TGGT1_316250, Uncharacterized protein, Toxoplasma gondii

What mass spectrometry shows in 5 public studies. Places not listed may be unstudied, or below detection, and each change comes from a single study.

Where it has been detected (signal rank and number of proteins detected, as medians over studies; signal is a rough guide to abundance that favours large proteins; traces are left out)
• cultured cells: no. 720 of 2600 (1 study)
• tachyzoites: no. 1300 of 4400 (3 studies, 1200 to 1300)

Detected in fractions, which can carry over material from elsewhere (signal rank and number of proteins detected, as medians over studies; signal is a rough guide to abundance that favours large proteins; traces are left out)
• tachyzoites, secreted proteins: no. 76 of 610 (1 study)

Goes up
• iron depletion (deferoxamine) vs control, in Toxoplasma gondii GT1 tachyzoites purified from infected human foreskin fibroblast cultures: 1.9x (n=3)